PA2032 (Probable transcriptional regulator) in Pseudomonas aeruginosa

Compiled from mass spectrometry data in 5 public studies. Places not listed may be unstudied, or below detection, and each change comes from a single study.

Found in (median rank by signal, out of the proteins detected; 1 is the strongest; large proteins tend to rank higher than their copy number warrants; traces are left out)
  cultured cells	rank 2100 of 3900 (3 studies, 1500 to 2400)
  cultured cells (Pseudomonas aeruginosa with Pseudomonas phage WCHPA-P1)	rank 2300 of 3400 (1 study)

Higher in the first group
  Pseudomonas aeruginosa cultured in LB medium to early stationary phase | oxaborole-resistant mutant 7 vs wild type | 2.1× (n=4)
  Pseudomonas aeruginosa cultured in LB medium to early stationary phase | oxaborole-resistant mutant 11 vs wild type | 2.8× (n=4)